DUF1488 domain-containing protein (BCAM2209), Burkholderia cenocepacia

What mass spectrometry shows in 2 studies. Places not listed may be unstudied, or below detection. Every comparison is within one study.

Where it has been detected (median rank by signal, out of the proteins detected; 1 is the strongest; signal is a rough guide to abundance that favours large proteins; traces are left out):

cultured cells: rank 1400 of 2200 (2 studies, 1200 to 1700)

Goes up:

pglL complemented vs pglL deletion — Burkholderia cenocepacia K56-2 whole cells grown in LB — 1.6-fold (n=5)

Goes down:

pglL deletion vs wild type — Burkholderia cenocepacia K56-2 whole cells grown in LB — 2-fold (n=5)
OGC deletion vs wild type — Burkholderia cenocepacia K56-2 whole cells grown in LB — 1.7-fold (n=5)
pglL and OGC double deletion vs wild type — Burkholderia cenocepacia K56-2 whole cells grown in LB — 2-fold (n=5)